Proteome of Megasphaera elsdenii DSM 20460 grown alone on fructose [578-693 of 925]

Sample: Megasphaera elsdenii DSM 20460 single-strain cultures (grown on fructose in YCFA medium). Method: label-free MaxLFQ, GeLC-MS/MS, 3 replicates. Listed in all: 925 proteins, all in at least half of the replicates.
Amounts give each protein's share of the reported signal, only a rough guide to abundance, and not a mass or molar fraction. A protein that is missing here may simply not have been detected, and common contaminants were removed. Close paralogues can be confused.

id	description	amount (ppm)	seen in
AVO74225.1	oligopeptide transporter, OPT family	120	3/3
AVO74594.1	homoserine dehydrogenase	120	3/3
AVO75333.1	riboflavin synthase	110	3/3
AVO74544.1	histidine phosphatase family protein	110	3/3
WP_014015032.1	HAD family hydrolase	110	3/3
AVO75015.1	preprotein translocase subunit SecA	110	3/3
AVO74966.1	leucine--tRNA ligase	110	3/3
AVO74367.1	FAD-binding oxidoreductase	110	3/3
AVO74673.1	KH domain-containing protein	110	3/3
AVO74829.1	hypothetical protein C6362_07730	110	2/3
AVO75327.1	23S rRNA (adenine(2503)-C(2))-methyltransferase RlmN	110	3/3
CCC74099.1	putative uncharacterized protein	110	2/3
AVO74118.1	nitrogenase molybdenum-iron protein	110	3/3
AVO74750.1	PHP domain-containing protein	110	3/3
AVO73696.1	thiamine-phosphate kinase	110	2/3
AVO74147.1	MarR family transcriptional regulator	110	3/3
AVO75302.1	glutamate racemase	110	3/3
AVO73615.1	ATP--guanido phosphotransferase	110	3/3
AVO74141.1	recombination protein RecR	100	3/3
AVO75099.1	type I-C CRISPR-associated protein Cas7/Csd2	100	3/3
AVO74121.1	iron-only hydrogenase system regulator	100	3/3
AVO74316.1	carbon starvation protein A	100	2/3
WP_014015667.1	NAD(P)-dependent oxidoreductase	100	3/3
AVO74352.1	NYN domain-containing protein	100	3/3
AVO75586.1	DUF2156 domain-containing protein	100	3/3
AVO74628.1	hypothetical protein C6362_06640	100	2/3
AVO74578.1	rRNA pseudouridine synthase	99	3/3
WP_014016622.1	carbon-nitrogen hydrolase family protein	99	2/3
AVO73621.1	alpha-hydroxy-acid oxidizing enzyme	99	3/3
AVO73862.1	TatD family deoxyribonuclease	99	3/3
AVO73893.1	polysaccharide deacetylase family protein	99	3/3
AVO74894.1	transcriptional repressor	99	3/3
AVO74005.1	cysteine hydrolase	98	3/3
AVO74675.1	16S rRNA processing protein RimM	96	3/3
WP_014016352.1	YlxR family protein	95	3/3
AVO73891.1	hypothetical protein C6362_02405	95	3/3
AVO74760.1	NADPH-dependent 7-cyano-7-deazaguanine reductase QueF	94	3/3
AVO75057.1	histidine--tRNA ligase	94	2/3
AVO74320.1	nicotinate-nucleotide--dimethylbenzimidazole phosphoribosyltransferase	92	3/3
AVO74629.1	MogA/MoaB family molybdenum cofactor biosynthesis protein	92	3/3
AVO74308.1	DUF445 domain-containing protein	92	2/3
AVO73556.1	thymidylate synthase	92	2/3
AVO75108.1	UTP--glucose-1-phosphate uridylyltransferase	91	3/3
AVO74689.1	methylmalonyl-CoA carboxyltransferase	90	3/3
AVO75278.1	hypothetical protein C6362_10170	89	3/3
AVO75025.1	glutamate 5-kinase	89	3/3
AVO74633.1	rRNA pseudouridine synthase	88	3/3
AVO74632.1	histidine phosphatase family protein	88	2/3
AVO75382.1	hypothetical protein C6362_10735	88	3/3
AVO73549.1	hypothetical protein C6362_00480	87	2/3
AVO74060.1	TatD family deoxyribonuclease	87	3/3
AVO75107.1	UDP-galactopyranose mutase	87	2/3
AVO75119.1	glycogen synthase GlgA	86	3/3
AVO75313.1	type I-F CRISPR-associated protein Csy3	86	3/3
AVO74987.1		86	3/3
AVO74813.1	alanine--tRNA ligase	85	3/3
AVO73517.1	50S ribosomal protein L11 methyltransferase	85	2/3
AVO73723.1	kinase/pyrophosphorylase	85	2/3
AVO75538.1	ATP-dependent helicase	84	3/3
WP_014015817.1	ABC transporter substrate-binding protein	84	3/3
AVO75229.1	phosphogluconate dehydrogenase (NADP(+)-dependent, decarboxylating)	84	3/3
AVO74040.1	N-acetylglucosamine-6-phosphate deacetylase	83	3/3
AVO73724.1	HTH domain-containing protein	83	3/3
AVO74016.1	hypothetical protein C6362_03115	83	2/3
AVO75047.1	LysR family transcriptional regulator	82	3/3
AVO74174.1	16S rRNA (guanine(527)-N(7))-methyltransferase RsmG	82	3/3
AVO74890.1	oxidoreductase	81	3/3
AVO73863.1	thiamine-binding protein	81	3/3
AVO74575.1	ribonuclease Y	81	3/3
AVO73660.1	4Fe-4S dicluster domain-containing protein	81	2/3
AVO74275.1	molybdopterin-binding protein	81	2/3
WP_014015669.1	D-sedoheptulose 7-phosphate isomerase	80	3/3
AVO74677.1	RNA methyltransferase	80	3/3
AVO74994.1	DNA-binding response regulator	80	3/3
AVO75390.1	ArsC family transcriptional regulator	80	3/3
AVO75424.1	nitroreductase	79	3/3
AVO75266.1	NADP-specific glutamate dehydrogenase	78	3/3
AVO75529.1	class I SAM-dependent rRNA methyltransferase	77	3/3
AVO74041.1	hypothetical protein C6362_03250	77	3/3
AVO73970.1	L-serine ammonia-lyase, iron-sulfur-dependent, subunit alpha	76	3/3
AVO73812.1	energy-coupling factor transporter ATPase	76	3/3
AVO75034.1	CBS domain-containing protein	75	3/3
AVO74691.1	acetyl-CoA carboxylase biotin carboxyl carrier protein subunit	75	2/3
AVO74080.1	50S ribosomal protein L33	75	3/3
AVO73482.1	serine dehydratase subunit alpha family protein	74	2/3
AVO73766.1	ketoacyl-ACP synthase III	72	2/3
CCC73174.1	RNA methyltransferase	72	2/3
AVO73614.1	ATP-dependent Clp protease ATP-binding subunit	71	3/3
AVO74992.1	nitrite/sulfite reductase	70	3/3
AVO75571.1	ATP-dependent metallopeptidase FtsH/Yme1/Tma family protein	70	3/3
AVO74846.1	DUF177 domain-containing protein	70	3/3
AVO75373.1	anaerobic sulfite reductase subunit AsrA	69	2/3
AVO73729.1	enoyl-CoA hydratase/isomerase family protein	69	3/3
AVO73622.1	ferredoxin	69	3/3
AVO75554.1	alpha/beta hydrolase	68	3/3
AVO74458.1	chain-length determining protein	68	3/3
AVO75304.1	F420-0:Gamma-glutamyl ligase	68	2/3
AVO74771.1	serine/threonine protein phosphatase	68	2/3
AVO73569.1	hypothetical protein C6362_00580	67	2/3
AVO73828.1	phosphatase	67	3/3
AVO73616.1	DNA helicase UvrB	66	3/3
AVO74869.1	5-formyltetrahydrofolate cyclo-ligase	66	2/3
WP_014015271.1	uracil-DNA glycosylase	66	2/3
AVO75001.1	hypothetical protein C6362_08705	66	3/3
AVO73657.1	esterase	65	3/3
AVO74363.1	hypothetical protein C6362_05105	65	3/3
WP_014016489.1	DUF2344 domain-containing protein	65	3/3
AVO73885.1	amino acid ABC transporter ATP-binding protein	65	3/3
AVO73964.1	prephenate dehydrogenase/arogenate dehydrogenase family protein	64	3/3
AVO74354.1	DUF871 domain-containing protein	63	2/3
AVO75019.1	cell division ATP-binding protein FtsE	63	2/3
WP_014015651.1	TIGR03905 family TSCPD domain-containing protein	63	2/3
AVO74139.1	efflux RND transporter periplasmic adaptor subunit	63	2/3
AVO74613.1	HAD family phosphatase	62	3/3
AVO75140.1	hypothetical protein C6362_09445	62	3/3
AVO75052.1	D-tyrosyl-tRNA(Tyr) deacylase	61	3/3